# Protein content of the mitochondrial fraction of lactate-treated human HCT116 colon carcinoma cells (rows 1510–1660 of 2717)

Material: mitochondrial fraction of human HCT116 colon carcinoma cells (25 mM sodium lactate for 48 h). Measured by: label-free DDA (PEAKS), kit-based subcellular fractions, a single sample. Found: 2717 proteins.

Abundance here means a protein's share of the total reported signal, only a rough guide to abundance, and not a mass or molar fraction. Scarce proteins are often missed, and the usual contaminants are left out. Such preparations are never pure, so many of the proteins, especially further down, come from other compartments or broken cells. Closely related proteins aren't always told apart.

{"Rank": 1510, "Gene": "FUNDC1", "Protein name": "FUN14 domain-containing protein 1", "Share (ppm)": 18, "Annotated in": "mitochondrion"}
{"Rank": 1511, "Gene": "TUBA4A", "Protein name": "Tubulin alpha-4A chain", "Share (ppm)": 18, "Annotated in": "cytoplasm and cytoskeleton"}
{"Rank": 1512, "Gene": "TMX2", "Protein name": "Thioredoxin-related transmembrane protein 2", "Share (ppm)": 18, "Annotated in": "endoplasmic reticulum and mitochondrion"}
{"Rank": 1513, "Gene": "PTGES", "Protein name": "Prostaglandin E synthase", "Share (ppm)": 18, "Annotated in": "membrane and cytoplasm"}
{"Rank": 1514, "Gene": "MRPS24", "Protein name": "Small ribosomal subunit protein uS3m", "Share (ppm)": 18, "Annotated in": "mitochondrion"}
{"Rank": 1515, "Gene": "ABHD11", "Protein name": "sn-1-specific diacylglycerol lipase ABHD11", "Share (ppm)": 18, "Annotated in": "mitochondrion"}
{"Rank": 1516, "Gene": "CTSB", "Protein name": "Cathepsin B", "Share (ppm)": 18, "Annotated in": "lysosome and melanosome"}
{"Rank": 1517, "Gene": "U2SURP", "Protein name": "U2 snRNP-associated SURP motif-containing protein", "Share (ppm)": 18, "Annotated in": "nucleus"}
{"Rank": 1518, "Gene": "PFKM", "Protein name": "ATP-dependent 6-phosphofructokinase, muscle type", "Share (ppm)": 18, "Annotated in": "cytoplasm"}
{"Rank": 1519, "Gene": "CKAP5", "Protein name": "Cytoskeleton-associated protein 5", "Share (ppm)": 18, "Annotated in": "cytoplasm and cytoskeleton"}
{"Rank": 1520, "Gene": "PICALM", "Protein name": "Phosphatidylinositol-binding clathrin assembly protein", "Share (ppm)": 18, "Annotated in": "cell membrane and membrane"}
{"Rank": 1521, "Gene": "ANXA11", "Protein name": "Annexin A11", "Share (ppm)": 18, "Annotated in": "cytoplasm and melanosome"}
{"Rank": 1522, "Gene": "TRIM4", "Protein name": "E3 ubiquitin-protein ligase TRIM4", "Share (ppm)": 18, "Annotated in": "cytoplasm"}
{"Rank": 1523, "Gene": "BPNT2", "Protein name": "Golgi-resident adenosine 3',5'-bisphosphate 3'-phosphatase", "Share (ppm)": 18, "Annotated in": "Golgi"}
{"Rank": 1524, "Gene": "PAK2", "Protein name": "Serine/threonine-protein kinase PAK 2", "Share (ppm)": 18, "Annotated in": "cytoplasm and nucleus"}
{"Rank": 1525, "Gene": "LRBA", "Protein name": "Lipopolysaccharide-responsive and beige-like anchor protein", "Share (ppm)": 18, "Annotated in": "cell membrane and endoplasmic reticulum"}
{"Rank": 1526, "Gene": "LAMP2", "Protein name": "Lysosome-associated membrane glycoprotein 2", "Share (ppm)": 18, "Annotated in": "lysosome and endosome membrane"}
{"Rank": 1527, "Gene": "HDAC1", "Protein name": "Histone deacetylase 1", "Share (ppm)": 18, "Annotated in": "nucleus"}
{"Rank": 1528, "Gene": "CLTA", "Protein name": "Clathrin light chain A", "Share (ppm)": 18, "Annotated in": "cytoplasmic vesicle membrane and membrane"}
{"Rank": 1529, "Gene": "LOXL2", "Protein name": "Lysyl oxidase homolog 2", "Share (ppm)": 18, "Annotated in": "secreted and extracellular space"}
{"Rank": 1530, "Gene": "DNAJC13", "Protein name": "DnaJ homolog subfamily C member 13", "Share (ppm)": 18, "Annotated in": "early endosome and early endosome membrane"}
{"Rank": 1531, "Gene": "CD55", "Protein name": "Complement decay-accelerating factor", "Share (ppm)": 18, "Annotated in": "cell membrane and secreted"}
{"Rank": 1532, "Gene": "CPD", "Protein name": "Carboxypeptidase D", "Share (ppm)": 18, "Annotated in": "cell membrane"}
{"Rank": 1533, "Gene": "CDK1", "Protein name": "Cyclin-dependent kinase 1", "Share (ppm)": 18, "Annotated in": "nucleus and cytoplasm"}
{"Rank": 1534, "Gene": "TRIM72", "Protein name": "Tripartite motif-containing protein 72", "Share (ppm)": 18, "Annotated in": "cell membrane and sarcolemma"}
{"Rank": 1535, "Gene": "NDC1", "Protein name": "Nucleoporin NDC1", "Share (ppm)": 18, "Annotated in": "nucleus and nuclear pore complex"}
{"Rank": 1536, "Gene": "TIMM8A", "Protein name": "Mitochondrial import inner membrane translocase subunit Tim8 A", "Share (ppm)": 17, "Annotated in": "mitochondrion"}
{"Rank": 1537, "Gene": "NECTIN2", "Protein name": "Nectin-2", "Share (ppm)": 17, "Annotated in": "cell membrane"}
{"Rank": 1538, "Gene": "NUP133", "Protein name": "Nuclear pore complex protein Nup133", "Share (ppm)": 17, "Annotated in": "nucleus and nuclear pore complex"}
{"Rank": 1539, "Gene": "DNAJC5", "Protein name": "DnaJ homolog subfamily C member 5", "Share (ppm)": 17, "Annotated in": "cytoplasm and cytosol"}
{"Rank": 1540, "Gene": "CERS6", "Protein name": "Ceramide synthase 6", "Share (ppm)": 17, "Annotated in": "endoplasmic reticulum"}
{"Rank": 1541, "Gene": "MOB4", "Protein name": "MOB-like protein phocein", "Share (ppm)": 17, "Annotated in": "cytoplasm and perinuclear region"}
{"Rank": 1542, "Gene": "CRIP1", "Protein name": "Cysteine-rich protein 1", "Share (ppm)": 17, "Annotated in": ""}
{"Rank": 1543, "Gene": "PPP1R9B", "Protein name": "Neurabin-2", "Share (ppm)": 17, "Annotated in": "cytoplasm and cytoskeleton"}
{"Rank": 1544, "Gene": "SMIM8", "Protein name": "Small integral membrane protein 8", "Share (ppm)": 17, "Annotated in": "membrane"}
{"Rank": 1545, "Gene": "IRF2BPL", "Protein name": "Probable E3 ubiquitin-protein ligase IRF2BPL", "Share (ppm)": 17, "Annotated in": "nucleus"}
{"Rank": 1546, "Gene": "HNRNPAB", "Protein name": "Heterogeneous nuclear ribonucleoprotein A/B", "Share (ppm)": 17, "Annotated in": "nucleus and cytoplasm"}
{"Rank": 1547, "Gene": "RCN2", "Protein name": "Reticulocalbin-2", "Share (ppm)": 17, "Annotated in": "endoplasmic reticulum"}
{"Rank": 1548, "Gene": "TEFM", "Protein name": "Transcription elongation factor, mitochondrial", "Share (ppm)": 17, "Annotated in": "mitochondrion"}
{"Rank": 1549, "Gene": "VKORC1L1", "Protein name": "Vitamin K epoxide reductase complex subunit 1-like protein 1", "Share (ppm)": 17, "Annotated in": "endoplasmic reticulum"}
{"Rank": 1550, "Gene": "PAFAH1B3", "Protein name": "Platelet-activating factor acetylhydrolase IB subunit alpha1", "Share (ppm)": 17, "Annotated in": "cytoplasm"}
{"Rank": 1551, "Gene": "NLN", "Protein name": "Neurolysin, mitochondrial", "Share (ppm)": 17, "Annotated in": "mitochondrion and cytoplasm"}
{"Rank": 1552, "Gene": "NUP54", "Protein name": "Nucleoporin p54", "Share (ppm)": 17, "Annotated in": "nucleus and nuclear pore complex"}
{"Rank": 1553, "Gene": "RHOC", "Protein name": "Rho-related GTP-binding protein RhoC", "Share (ppm)": 17, "Annotated in": "cell membrane and cleavage furrow"}
{"Rank": 1554, "Gene": "SCRIB", "Protein name": "Protein scribble homolog", "Share (ppm)": 17, "Annotated in": "cell membrane and cell junction"}
{"Rank": 1555, "Gene": "KPNA6", "Protein name": "Importin subunit alpha-7", "Share (ppm)": 17, "Annotated in": ""}
{"Rank": 1556, "Gene": "RNPS1", "Protein name": "RNA-binding protein with serine-rich domain 1", "Share (ppm)": 17, "Annotated in": "nucleus and cytoplasm"}
{"Rank": 1557, "Gene": "DMAC2", "Protein name": "Distal membrane-arm assembly complex protein 2", "Share (ppm)": 17, "Annotated in": "mitochondrion"}
{"Rank": 1558, "Gene": "ARF1", "Protein name": "ADP-ribosylation factor 1", "Share (ppm)": 16, "Annotated in": "Golgi and synapse"}
{"Rank": 1559, "Gene": "CLDN7", "Protein name": "Claudin-7", "Share (ppm)": 16, "Annotated in": "cell membrane and basolateral cell membrane"}
{"Rank": 1560, "Gene": "SEC23A", "Protein name": "Protein transport protein Sec23A", "Share (ppm)": 16, "Annotated in": "cytoplasmic vesicle and copii-coated vesicle membrane"}
{"Rank": 1561, "Gene": "COTL1", "Protein name": "Coactosin-like protein", "Share (ppm)": 16, "Annotated in": "cytoplasm and cytoskeleton"}
{"Rank": 1562, "Gene": "NBAS", "Protein name": "NBAS subunit of NRZ tethering complex", "Share (ppm)": 16, "Annotated in": "cytoplasm and endoplasmic reticulum"}
{"Rank": 1563, "Gene": "P4HA1", "Protein name": "Prolyl 4-hydroxylase subunit alpha-1", "Share (ppm)": 16, "Annotated in": "endoplasmic reticulum"}
{"Rank": 1564, "Gene": "PPA2", "Protein name": "Inorganic pyrophosphatase 2, mitochondrial", "Share (ppm)": 16, "Annotated in": "mitochondrion"}
{"Rank": 1565, "Gene": "WFS1", "Protein name": "Wolframin", "Share (ppm)": 16, "Annotated in": "endoplasmic reticulum and cytoplasmic vesicle"}
{"Rank": 1566, "Gene": "ODF2", "Protein name": "Outer dense fiber protein 2", "Share (ppm)": 16, "Annotated in": "cytoplasm and cytoskeleton"}
{"Rank": 1567, "Gene": "PIGU", "Protein name": "GPI-anchor transamidase component PIGU", "Share (ppm)": 16, "Annotated in": "endoplasmic reticulum"}
{"Rank": 1568, "Gene": "DDX47", "Protein name": "Probable ATP-dependent RNA helicase DDX47", "Share (ppm)": 16, "Annotated in": "nucleus and nucleolus"}
{"Rank": 1569, "Gene": "NAP1L4", "Protein name": "Nucleosome assembly protein 1-like 4", "Share (ppm)": 16, "Annotated in": "nucleus and cytoplasm"}
{"Rank": 1570, "Gene": "RAB11A", "Protein name": "Ras-related protein Rab-11A", "Share (ppm)": 16, "Annotated in": "cell membrane and endosome membrane"}
{"Rank": 1571, "Gene": "EEF1E1", "Protein name": "Eukaryotic translation elongation factor 1 epsilon-1", "Share (ppm)": 16, "Annotated in": "cytoplasm and cytosol"}
{"Rank": 1572, "Gene": "POMK", "Protein name": "Protein O-mannose kinase", "Share (ppm)": 16, "Annotated in": "endoplasmic reticulum"}
{"Rank": 1573, "Gene": "TIMM17B", "Protein name": "Mitochondrial import inner membrane translocase subunit Tim17-B", "Share (ppm)": 16, "Annotated in": "mitochondrion"}
{"Rank": 1574, "Gene": "PRMT5", "Protein name": "Protein arginine N-methyltransferase 5", "Share (ppm)": 16, "Annotated in": "cytoplasm and nucleus"}
{"Rank": 1575, "Gene": "MET", "Protein name": "Hepatocyte growth factor receptor", "Share (ppm)": 16, "Annotated in": "membrane and secreted"}
{"Rank": 1576, "Gene": "AIMP1", "Protein name": "Aminoacyl tRNA synthase complex-interacting multifunctional protein 1", "Share (ppm)": 16, "Annotated in": "nucleus and cytoplasm"}
{"Rank": 1577, "Gene": "KIF14", "Protein name": "Kinesin-like protein KIF14", "Share (ppm)": 16, "Annotated in": "nucleus and cytoplasm"}
{"Rank": 1578, "Gene": "PTCD1", "Protein name": "Pentatricopeptide repeat-containing protein 1, mitochondrial", "Share (ppm)": 16, "Annotated in": "mitochondrion"}
{"Rank": 1579, "Gene": "GPX8", "Protein name": "Probable glutathione peroxidase 8", "Share (ppm)": 16, "Annotated in": "membrane"}
{"Rank": 1580, "Gene": "LUC7L3", "Protein name": "Luc7-like protein 3", "Share (ppm)": 16, "Annotated in": "nucleus"}
{"Rank": 1581, "Gene": "TMTC3", "Protein name": "Protein O-mannosyl-transferase TMTC3", "Share (ppm)": 16, "Annotated in": "membrane and endoplasmic reticulum"}
{"Rank": 1582, "Gene": "UBE2M", "Protein name": "NEDD8-conjugating enzyme Ubc12", "Share (ppm)": 16, "Annotated in": ""}
{"Rank": 1583, "Gene": "DPM3", "Protein name": "Dolichol-phosphate mannosyltransferase subunit 3", "Share (ppm)": 16, "Annotated in": "endoplasmic reticulum"}
{"Rank": 1584, "Gene": "PDS5A", "Protein name": "Sister chromatid cohesion protein PDS5 homolog A", "Share (ppm)": 16, "Annotated in": "nucleus"}
{"Rank": 1585, "Gene": "SNAP23", "Protein name": "Synaptosomal-associated protein 23", "Share (ppm)": 15, "Annotated in": "cell membrane and synapse"}
{"Rank": 1586, "Gene": "CIRBP", "Protein name": "Cold-inducible RNA-binding protein", "Share (ppm)": 15, "Annotated in": "nucleus and nucleoplasm"}
{"Rank": 1587, "Gene": "CDS2", "Protein name": "Phosphatidate cytidylyltransferase 2", "Share (ppm)": 15, "Annotated in": "endoplasmic reticulum"}
{"Rank": 1588, "Gene": "TES", "Protein name": "Testin", "Share (ppm)": 15, "Annotated in": "cytoplasm and cell junction"}
{"Rank": 1589, "Gene": "DAP", "Protein name": "Death-associated protein 1", "Share (ppm)": 15, "Annotated in": ""}
{"Rank": 1590, "Gene": "TK1", "Protein name": "Thymidine kinase, cytosolic", "Share (ppm)": 15, "Annotated in": "cytoplasm"}
{"Rank": 1591, "Gene": "EREG", "Protein name": "Proepiregulin", "Share (ppm)": 15, "Annotated in": "secreted and extracellular space"}
{"Rank": 1592, "Gene": "NACA", "Protein name": "Nascent polypeptide-associated complex subunit alpha", "Share (ppm)": 15, "Annotated in": "cytoplasm and nucleus"}
{"Rank": 1593, "Gene": "IST1", "Protein name": "IST1 homolog", "Share (ppm)": 15, "Annotated in": "cytoplasmic vesicle and cytoplasm"}
{"Rank": 1594, "Gene": "GALNT1", "Protein name": "Polypeptide N-acetylgalactosaminyltransferase 1", "Share (ppm)": 15, "Annotated in": "Golgi and secreted"}
{"Rank": 1595, "Gene": "SPINT1", "Protein name": "Kunitz-type protease inhibitor 1", "Share (ppm)": 15, "Annotated in": "secreted and cytoplasm"}
{"Rank": 1596, "Gene": "SLC25A26", "Protein name": "Mitochondrial S-adenosylmethionine carrier protein", "Share (ppm)": 15, "Annotated in": "mitochondrion"}
{"Rank": 1597, "Gene": "ELOVL1", "Protein name": "Very long chain fatty acid elongase 1", "Share (ppm)": 15, "Annotated in": "endoplasmic reticulum"}
{"Rank": 1598, "Gene": "BTF3", "Protein name": "Transcription factor BTF3", "Share (ppm)": 15, "Annotated in": "cytoplasm and nucleus"}
{"Rank": 1599, "Gene": "CLPTM1L", "Protein name": "Lipid scramblase CLPTM1L", "Share (ppm)": 15, "Annotated in": "endoplasmic reticulum"}
{"Rank": 1600, "Gene": "UMPS", "Protein name": "Uridine 5'-monophosphate synthase", "Share (ppm)": 15, "Annotated in": ""}
{"Rank": 1601, "Gene": "VCL", "Protein name": "Vinculin", "Share (ppm)": 15, "Annotated in": "cell membrane and cell junction"}
{"Rank": 1602, "Gene": "FDXR", "Protein name": "NADPH:adrenodoxin oxidoreductase, mitochondrial", "Share (ppm)": 15, "Annotated in": "mitochondrion"}
{"Rank": 1603, "Gene": "FLOT1", "Protein name": "Flotillin-1", "Share (ppm)": 15, "Annotated in": "cell membrane and endosome"}
{"Rank": 1604, "Gene": "LETMD1", "Protein name": "LETM1 domain-containing protein 1", "Share (ppm)": 15, "Annotated in": "mitochondrion and nucleus"}
{"Rank": 1605, "Gene": "ENPP4", "Protein name": "Bis(5'-adenosyl)-triphosphatase ENPP4", "Share (ppm)": 15, "Annotated in": "cell membrane"}
{"Rank": 1606, "Gene": "CLIC4", "Protein name": "Chloride intracellular channel protein 4", "Share (ppm)": 15, "Annotated in": "cytoplasm and cytoskeleton"}
{"Rank": 1607, "Gene": "CIT", "Protein name": "Citron Rho-interacting kinase", "Share (ppm)": 15, "Annotated in": "cytoplasm"}
{"Rank": 1608, "Gene": "LAMA3", "Protein name": "Laminin subunit alpha-3", "Share (ppm)": 15, "Annotated in": "secreted and extracellular space"}
{"Rank": 1609, "Gene": "ICMT", "Protein name": "Protein-S-isoprenylcysteine O-methyltransferase", "Share (ppm)": 15, "Annotated in": "endoplasmic reticulum"}
{"Rank": 1610, "Gene": "AP1G1", "Protein name": "AP-1 complex subunit gamma-1", "Share (ppm)": 14, "Annotated in": "Golgi and cytoplasmic vesicle"}
{"Rank": 1611, "Gene": "TMEM87A", "Protein name": "Transmembrane protein 87A", "Share (ppm)": 14, "Annotated in": "cell membrane and Golgi"}
{"Rank": 1612, "Gene": "MRPS15", "Protein name": "Small ribosomal subunit protein uS15m", "Share (ppm)": 14, "Annotated in": "mitochondrion"}
{"Rank": 1613, "Gene": "OTUB1", "Protein name": "Ubiquitin thioesterase OTUB1", "Share (ppm)": 14, "Annotated in": "cytoplasm"}
{"Rank": 1614, "Gene": "CCDC168", "Protein name": "Leucine-rich repeat transmembrane protein CCDC168", "Share (ppm)": 14, "Annotated in": "membrane"}
{"Rank": 1615, "Gene": "USP7", "Protein name": "Ubiquitin carboxyl-terminal hydrolase 7", "Share (ppm)": 14, "Annotated in": "nucleus and cytoplasm"}
{"Rank": 1616, "Gene": "MACROH2A2", "Protein name": "Core histone macro-H2A.2", "Share (ppm)": 14, "Annotated in": "nucleus and chromosome"}
{"Rank": 1617, "Gene": "PLAU", "Protein name": "Urokinase-type plasminogen activator", "Share (ppm)": 14, "Annotated in": "secreted"}
{"Rank": 1618, "Gene": "HNRNPH2", "Protein name": "Heterogeneous nuclear ribonucleoprotein H2", "Share (ppm)": 14, "Annotated in": "nucleus and nucleoplasm"}
{"Rank": 1619, "Gene": "GFPT1", "Protein name": "Glutamine--fructose-6-phosphate aminotransferase [isomerizing] 1", "Share (ppm)": 14, "Annotated in": ""}
{"Rank": 1620, "Gene": "CD47", "Protein name": "Leukocyte surface antigen CD47", "Share (ppm)": 14, "Annotated in": "cell membrane"}
{"Rank": 1621, "Gene": "CHMP1A", "Protein name": "Charged multivesicular body protein 1a", "Share (ppm)": 14, "Annotated in": "cytoplasm and endosome membrane"}
{"Rank": 1622, "Gene": "SLC25A33", "Protein name": "Solute carrier family 25 member 33", "Share (ppm)": 14, "Annotated in": "mitochondrion"}
{"Rank": 1623, "Gene": "XRCC1", "Protein name": "DNA repair protein XRCC1", "Share (ppm)": 14, "Annotated in": "nucleus and chromosome"}
{"Rank": 1624, "Gene": "VPS4B", "Protein name": "Vacuolar protein sorting-associated protein 4B", "Share (ppm)": 14, "Annotated in": "late endosome membrane"}
{"Rank": 1625, "Gene": "SMIM26", "Protein name": "Small integral membrane protein 26", "Share (ppm)": 14, "Annotated in": "mitochondrion"}
{"Rank": 1626, "Gene": "ACO2", "Protein name": "Aconitate hydratase, mitochondrial", "Share (ppm)": 14, "Annotated in": "mitochondrion"}
{"Rank": 1627, "Gene": "ACOT7", "Protein name": "Cytosolic acyl coenzyme A thioester hydrolase", "Share (ppm)": 14, "Annotated in": "cytoplasm and cytosol"}
{"Rank": 1628, "Gene": "ARCN1", "Protein name": "Coatomer subunit delta", "Share (ppm)": 14, "Annotated in": "cytoplasm and Golgi"}
{"Rank": 1629, "Gene": "FH", "Protein name": "Fumarate hydratase, mitochondrial", "Share (ppm)": 14, "Annotated in": "mitochondrion and cytoplasm"}
{"Rank": 1630, "Gene": "TMA7", "Protein name": "Translation machinery-associated protein 7", "Share (ppm)": 14, "Annotated in": ""}
{"Rank": 1631, "Gene": "CPSF7", "Protein name": "Cleavage and polyadenylation specificity factor subunit 7", "Share (ppm)": 14, "Annotated in": "nucleus and cytoplasm"}
{"Rank": 1632, "Gene": "NUP205", "Protein name": "Nuclear pore complex protein Nup205", "Share (ppm)": 14, "Annotated in": "nucleus and nuclear pore complex"}
{"Rank": 1633, "Gene": "STRN", "Protein name": "Striatin", "Share (ppm)": 13, "Annotated in": "cytoplasm and membrane"}
{"Rank": 1634, "Gene": "UPF1", "Protein name": "Regulator of nonsense transcripts 1", "Share (ppm)": 13, "Annotated in": "cytoplasm and p-body"}
{"Rank": 1635, "Gene": "HSBP1", "Protein name": "Heat shock factor-binding protein 1", "Share (ppm)": 13, "Annotated in": "nucleus"}
{"Rank": 1636, "Gene": "EIF1AX", "Protein name": "Eukaryotic translation initiation factor 1A, X-chromosomal", "Share (ppm)": 13, "Annotated in": "cytoplasm"}
{"Rank": 1637, "Gene": "HMGB3", "Protein name": "High mobility group protein B3", "Share (ppm)": 13, "Annotated in": "nucleus and chromosome"}
{"Rank": 1638, "Gene": "UCHL5", "Protein name": "Ubiquitin carboxyl-terminal hydrolase isozyme L5", "Share (ppm)": 13, "Annotated in": "cytoplasm and nucleus"}
{"Rank": 1639, "Gene": "POLDIP2", "Protein name": "Polymerase delta-interacting protein 2", "Share (ppm)": 13, "Annotated in": "mitochondrion and nucleus"}
{"Rank": 1640, "Gene": "ECI2", "Protein name": "Enoyl-CoA delta isomerase 2", "Share (ppm)": 13, "Annotated in": "mitochondrion and peroxisome"}
{"Rank": 1641, "Gene": "NIBAN2", "Protein name": "Protein Niban 2", "Share (ppm)": 13, "Annotated in": "cytoplasm and cytosol"}
{"Rank": 1642, "Gene": "METTL15", "Protein name": "12S rRNA N(4)-cytidine methyltransferase METTL15", "Share (ppm)": 13, "Annotated in": "mitochondrion"}
{"Rank": 1643, "Gene": "POGK", "Protein name": "Pogo transposable element with KRAB domain", "Share (ppm)": 13, "Annotated in": "nucleus"}
{"Rank": 1644, "Gene": "YY1", "Protein name": "Transcriptional repressor protein YY1", "Share (ppm)": 13, "Annotated in": "nucleus"}
{"Rank": 1645, "Gene": "YY2", "Protein name": "Transcription factor YY2", "Share (ppm)": 13, "Annotated in": "nucleus"}
{"Rank": 1646, "Gene": "LASP1", "Protein name": "LIM and SH3 domain protein 1", "Share (ppm)": 13, "Annotated in": "cytoplasm and cell cortex"}
{"Rank": 1647, "Gene": "RAP1B", "Protein name": "Ras-related protein Rap-1b", "Share (ppm)": 13, "Annotated in": "cell membrane and cytoplasm"}
{"Rank": 1648, "Gene": "HEXB", "Protein name": "Beta-hexosaminidase subunit beta", "Share (ppm)": 13, "Annotated in": "lysosome and cytoplasmic vesicle"}
{"Rank": 1649, "Gene": "RBM26", "Protein name": "RNA-binding protein 26", "Share (ppm)": 13, "Annotated in": ""}
{"Rank": 1650, "Gene": "SLC25A30", "Protein name": "Kidney mitochondrial carrier protein 1", "Share (ppm)": 13, "Annotated in": "mitochondrion"}
{"Rank": 1651, "Gene": "ABCC2", "Protein name": "ATP-binding cassette sub-family C member 2", "Share (ppm)": 13, "Annotated in": "apical cell membrane"}
{"Rank": 1652, "Gene": "PCBP3", "Protein name": "Poly(rC)-binding protein 3", "Share (ppm)": 13, "Annotated in": "cytoplasm"}
{"Rank": 1653, "Gene": "EIF2AK2", "Protein name": "Interferon-induced, double-stranded RNA-activated protein kinase", "Share (ppm)": 13, "Annotated in": "cytoplasm and nucleus"}
{"Rank": 1654, "Gene": "FIS1", "Protein name": "Mitochondrial fission 1 protein", "Share (ppm)": 13, "Annotated in": "mitochondrion and peroxisome"}
{"Rank": 1655, "Gene": "PSMD6", "Protein name": "26S proteasome non-ATPase regulatory subunit 6", "Share (ppm)": 13, "Annotated in": ""}
{"Rank": 1656, "Gene": "AP3B1", "Protein name": "AP-3 complex subunit beta-1", "Share (ppm)": 13, "Annotated in": "cytoplasmic vesicle and clathrin-coated vesicle membrane"}
{"Rank": 1657, "Gene": "FARP1", "Protein name": "FERM, ARHGEF and pleckstrin domain-containing protein 1", "Share (ppm)": 13, "Annotated in": "cell membrane and synapse"}
{"Rank": 1658, "Gene": "SDAD1", "Protein name": "Protein SDA1 homolog", "Share (ppm)": 13, "Annotated in": "nucleus and nucleolus"}
{"Rank": 1659, "Gene": "ERRFI1", "Protein name": "ERBB receptor feedback inhibitor 1", "Share (ppm)": 13, "Annotated in": "cytoplasm and cell membrane"}
{"Rank": 1660, "Gene": "FAR1", "Protein name": "Fatty acyl-CoA reductase 1", "Share (ppm)": 13, "Annotated in": "peroxisome"}